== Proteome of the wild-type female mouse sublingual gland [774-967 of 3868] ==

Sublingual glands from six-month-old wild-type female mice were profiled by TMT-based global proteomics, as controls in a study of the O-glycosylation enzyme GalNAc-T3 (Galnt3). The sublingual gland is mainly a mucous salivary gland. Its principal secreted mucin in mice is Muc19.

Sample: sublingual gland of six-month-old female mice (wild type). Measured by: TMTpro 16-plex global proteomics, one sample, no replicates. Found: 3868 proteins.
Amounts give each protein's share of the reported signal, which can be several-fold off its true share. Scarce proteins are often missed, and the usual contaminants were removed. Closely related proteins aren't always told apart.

Rank	Gene	Name	Share (%)
774	Acadvl	Very long-chain specific acyl-CoA dehydrogenase, mitochondrial	0.031
775	Chchd3	MICOS complex subunit Mic19	0.031
776	Dnaja2	DnaJ homolog subfamily A member 2	0.031
777	Por	NADPH--cytochrome P450 reductase	0.03
778	Spr	Sepiapterin reductase	0.03
779	Cav1	Caveolin-1	0.03
780	Ttr	Transthyretin	0.03
781	Pcnp	PEST proteolytic signal-containing nuclear protein	0.03
782	Cobll1	Cordon-bleu protein-like 1	0.03
783	Ak2	Adenylate kinase 2, mitochondrial	0.03
784	Srsf2	Serine/arginine-rich splicing factor 2	0.03
785	Twf1	Twinfilin-1	0.03
786	Snrpg	Small nuclear ribonucleoprotein G	0.03
787	Tjp1	Tight junction protein 1	0.03
788	Lama5	Laminin subunit alpha-5	0.03
789	Bpnt1	3'(2'),5'-bisphosphate nucleotidase 1	0.03
790	Psmc4	26S proteasome regulatory subunit 6B	0.03
791	Rps14	Small ribosomal subunit protein uS11	0.03
792	Snx6	Sorting nexin-6	0.03
793	Sf3b3	Splicing factor 3B subunit 3	0.03
794	Ada	Adenosine deaminase	0.03
795	Dnpep	Aspartyl aminopeptidase	0.03
796	Rps20	Small ribosomal subunit protein uS10	0.029
797	Ddi2	Protein DDI1 homolog 2	0.029
798	Prom2	Prominin-2	0.029
799	Cyb5r3	NADH-cytochrome b5 reductase 3	0.029
800	Cbx1	Chromobox protein homolog 1	0.029
801	Cox6c	Cytochrome c oxidase subunit 6C	0.029
802	Fubp1	Far upstream element-binding protein 1	0.029
803	Ddt	D-dopachrome decarboxylase	0.029
804	Capza2	F-actin-capping protein subunit alpha-2	0.029
805	Psmd12	26S proteasome non-ATPase regulatory subunit 12	0.029
806	Ndufa9	NADH dehydrogenase [ubiquinone] 1 alpha subcomplex subunit 9, mitochondrial	0.029
807	Ufl1	E3 UFM1-protein ligase 1	0.029
808	Krt19	Keratin, type I cytoskeletal 19	0.029
809	Srp68	Signal recognition particle subunit SRP68	0.029
810	Galnt5	Polypeptide N-acetylgalactosaminyltransferase 5	0.029
811	Ap1m2	AP-1 complex subunit mu-2	0.029
812	Gcdh	Glutaryl-CoA dehydrogenase, mitochondrial	0.029
813	Pycr2	Pyrroline-5-carboxylate reductase 2	0.028
814	Atp13a1	Endoplasmic reticulum transmembrane helix translocase	0.028
815	Cdc42	Cell division control protein 42 homolog	0.028
816	Grpel1	GrpE protein homolog 1, mitochondrial	0.028
817	Fn1	Fibronectin	0.028
818	Rpl29	Large ribosomal subunit protein eL29	0.028
819	Idh3g	Isocitrate dehydrogenase [NAD] subunit gamma 1, mitochondrial	0.028
820	Pfkl	ATP-dependent 6-phosphofructokinase, liver type	0.028
821	Fam3c	Protein FAM3C	0.028
822	Eif3b	Eukaryotic translation initiation factor 3 subunit B	0.028
823	Arpc3	Actin-related protein 2/3 complex subunit 3	0.028
824	Hip1r	Huntingtin-interacting protein 1-related protein	0.028
825	Plin3	Perilipin-3	0.028
826	Dcxr	L-xylulose reductase	0.028
827	Dhrs4	Dehydrogenase/reductase SDR family member 4	0.028
828	Prep	Prolyl endopeptidase	0.028
829	Mug1	Murinoglobulin-1	0.028
830	Aoc3	Amine oxidase [copper-containing] 3	0.028
831	Eif3j2	Eukaryotic translation initiation factor 3 subunit J-B	0.028
832	Rpl27a	Large ribosomal subunit protein uL15	0.028
833	Sec61b	Protein transport protein Sec61 subunit beta	0.028
834	Copz1	Coatomer subunit zeta-1	0.028
835	Pglyrp1	Peptidoglycan recognition protein 1	0.028
836	Sec24a	Protein transport protein Sec24A	0.028
837	Itgb4	Integrin beta-4	0.027
838	Psma5	Proteasome subunit alpha type-5	0.027
839	Srsf4	Serine/arginine-rich splicing factor 4	0.027
840	Ide	Insulin-degrading enzyme	0.027
841	Lsp1	Lymphocyte-specific protein 1	0.027
842	Eif3e	Eukaryotic translation initiation factor 3 subunit E	0.027
843	Ttc38	Tetratricopeptide repeat protein 38	0.027
844	Psmd1	26S proteasome non-ATPase regulatory subunit 1	0.027
845	Sacm1l	Phosphatidylinositol-3-phosphatase SAC1	0.027
846	Arl1	ADP-ribosylation factor-like protein 1	0.027
847	Psip1	PC4 and SFRS1-interacting protein	0.027
848	Rexo2	Oligoribonuclease, mitochondrial	0.027
849	Ap1g1	AP-1 complex subunit gamma-1	0.027
850	Arfip2	Arfaptin-2	0.027
851	H2bu2	H2B.U histone 2	0.027
852	Coro1c	Coronin-1C	0.027
853	Acaa1a	3-ketoacyl-CoA thiolase A, peroxisomal	0.027
854	Snrpb	Small nuclear ribonucleoprotein-associated protein B	0.027
855	Srm	Spermidine synthase	0.027
856	Rab5a	Ras-related protein Rab-5A	0.027
857	Sorbs1	Sorbin and SH3 domain-containing protein 1	0.027
858	Psmd13	26S proteasome non-ATPase regulatory subunit 13	0.027
859	Ndufa8	NADH dehydrogenase [ubiquinone] 1 alpha subcomplex subunit 8	0.027
860	Arf3	ADP-ribosylation factor 3	0.026
861	Acaca	Acetyl-CoA carboxylase 1	0.026
862	Ca2	Carbonic anhydrase 2	0.026
863	Prkar2a	cAMP-dependent protein kinase type II-alpha regulatory subunit	0.026
864	Ctnnb1	Catenin beta-1	0.026
865	Fgb	Fibrinogen beta chain	0.026
866	Ctnnd1	Catenin delta-1	0.026
867	Acin1	Apoptotic chromatin condensation inducer in the nucleus	0.026
868	Tbc1d8b	TBC1 domain family member 8B	0.026
869	Tpd52l2	Tumor protein D54	0.026
870	Mapre2	Microtubule-associated protein RP/EB family member 2	0.026
871	Bphl	Serine hydrolase BPHL	0.026
872	Pgm2	Phosphopentomutase	0.026
873	Strap	Serine-threonine kinase receptor-associated protein	0.026
874	M6pr	Cation-dependent mannose-6-phosphate receptor	0.026
875	Dcps	m7GpppX diphosphatase	0.026
876	Me1	NADP-dependent malic enzyme	0.026
877	Tcof1	Treacle protein	0.026
878	Atox1	Copper transport protein ATOX1	0.026
879	Ppa2	Inorganic pyrophosphatase 2, mitochondrial	0.026
880	Npc2	NPC intracellular cholesterol transporter 2	0.026
881	Gstp1	Glutathione S-transferase P 1	0.026
882	Clybl	Citramalyl-CoA lyase, mitochondrial	0.026
883	Arfgef2	Brefeldin A-inhibited guanine nucleotide-exchange protein 2	0.026
884	Api5	Apoptosis inhibitor 5	0.026
885	Ndufs8	NADH dehydrogenase [ubiquinone] iron-sulfur protein 8, mitochondrial	0.026
886	Stt3b	Dolichyl-diphosphooligosaccharide--protein glycosyltransferase subunit STT3B	0.026
887	Fkbp3	Peptidyl-prolyl cis-trans isomerase FKBP3	0.026
888	Upf1	Regulator of nonsense transcripts 1	0.025
889	Bcap31	B-cell receptor-associated protein 31	0.025
890	Cdc37	Hsp90 co-chaperone Cdc37	0.025
891	Scp2	Sterol carrier protein 2	0.025
892	Pitpna	Phosphatidylinositol transfer protein alpha isoform	0.025
893	Hibadh	3-hydroxyisobutyrate dehydrogenase, mitochondrial	0.025
894	Ranbp1	Ran-specific GTPase-activating protein	0.025
895	Acad9	Complex I assembly factor ACAD9, mitochondrial	0.025
896	Lamp2	Lysosome-associated membrane glycoprotein 2	0.025
897	Tmem214	Transmembrane protein 214	0.025
898	Ppif	Peptidyl-prolyl cis-trans isomerase F, mitochondrial	0.025
899	Dbnl	Drebrin-like protein	0.025
900	Des	Desmin	0.025
901	Parp1	Poly [ADP-ribose] polymerase 1	0.025
902	Aldh5a1	Succinate-semialdehyde dehydrogenase, mitochondrial	0.025
903	Thop1	Thimet oligopeptidase	0.025
904	Eif3l	Eukaryotic translation initiation factor 3 subunit L	0.025
905	Gart	Trifunctional purine biosynthetic protein adenosine-3	0.025
906	Eif5b	Eukaryotic translation initiation factor 5B	0.025
907	Psmd4	26S proteasome non-ATPase regulatory subunit 4	0.025
908	Snrnp200	U5 small nuclear ribonucleoprotein 200 kDa helicase	0.025
909	Stk26	Serine/threonine-protein kinase 26	0.025
910	Fau	Ubiquitin-like FUBI-ribosomal protein eS30 fusion protein	0.025
911	RTRAF	RNA transcription, translation and transport factor protein	0.025
912	Etf1	Eukaryotic peptide chain release factor subunit 1	0.025
913	Galk1	Galactokinase	0.025
914	S100a6	Protein S100-A6	0.025
915	Ppp1r7	Protein phosphatase 1 regulatory subunit 7	0.025
916	Hid1	Protein HID1	0.025
917	Scyl1	N-terminal kinase-like protein	0.025
918	Snrnp70	U1 small nuclear ribonucleoprotein 70 kDa	0.024
919	Srrt	Serrate RNA effector molecule homolog	0.024
920	Ccdc47	PAT complex subunit CCDC47	0.024
921	Arpc5	Actin-related protein 2/3 complex subunit 5	0.024
922	Ckm	Creatine kinase M-type	0.024
923	Vapa	Vesicle-associated membrane protein-associated protein A	0.024
924	Prelp	Prolargin	0.024
925	Psat1	Phosphoserine aminotransferase	0.024
926	Dnm1l	Dynamin-1-like protein	0.024
927	Smc3	Structural maintenance of chromosomes protein 3	0.024
928	Alyref	THO complex subunit 4	0.024
929	Ppp1r1b	Protein phosphatase 1 regulatory subunit 1B	0.024
930	Ruvbl2	RuvB-like 2	0.024
931	Tgfbi	Transforming growth factor-beta-induced protein ig-h3	0.024
932	Tst	Thiosulfate sulfurtransferase	0.024
933	Eif2s2	Eukaryotic translation initiation factor 2 subunit 2	0.024
934	Cltb	Clathrin light chain B	0.024
935	Mat2a	S-adenosylmethionine synthase isoform type-2	0.024
936	Ndufv2	NADH dehydrogenase [ubiquinone] flavoprotein 2, mitochondrial	0.024
937	Plxnb2	Plexin-B2	0.024
938	Plg	Plasminogen	0.024
939	Cars1	Cysteine--tRNA ligase, cytoplasmic	0.024
940	Fabp5	Fatty acid-binding protein 5	0.024
941	Palmd	Palmdelphin	0.023
942	FAM120A	Constitutive coactivator of PPAR-gamma-like protein 1	0.023
943	Caprin1	Caprin-1	0.023
944	Capn2	Calpain-2 catalytic subunit	0.023
945	Psmc5	26S proteasome regulatory subunit 8	0.023
946	Luc7l2	Putative RNA-binding protein Luc7-like 2	0.023
947	Ndufs6	NADH dehydrogenase [ubiquinone] iron-sulfur protein 6, mitochondrial	0.023
948	Gnas	Guanine nucleotide-binding protein G(s) subunit alpha isoforms short	0.023
949	Tmed3	Transmembrane emp24 domain-containing protein 3	0.023
950	Wfdc18	WAP four-disulfide core domain protein 18	0.023
951	Bub3	Mitotic checkpoint protein BUB3	0.023
952	Hars1	Histidine--tRNA ligase, cytoplasmic	0.023
953	Crisp1	Cysteine-rich secretory protein 1	0.023
954	Appl2	DCC-interacting protein 13-beta	0.023
955	Tmed4	Transmembrane emp24 domain-containing protein 4	0.023
956	Rpl31	Large ribosomal subunit protein eL31	0.023
957	Golga4	Golgin subfamily A member 4	0.023
958	Banf1	Barrier-to-autointegration factor	0.023
959	Ppp1ca	Serine/threonine-protein phosphatase PP1-alpha catalytic subunit	0.023
960	Uba2	SUMO-activating enzyme subunit 2	0.023
961	Atad3a	ATPase family AAA domain-containing protein 3A	0.023
962	Atp5me	ATP synthase F(0) complex subunit e, mitochondrial	0.023
963	Xpnpep1	Xaa-Pro aminopeptidase 1	0.023
964	Cpne3	Copine-3	0.023
965	Rab27b	Ras-related protein Rab-27B	0.023
966	Gnai2	Guanine nucleotide-binding protein G(i) subunit alpha-2	0.023
967	Prkaca	cAMP-dependent protein kinase catalytic subunit alpha	0.023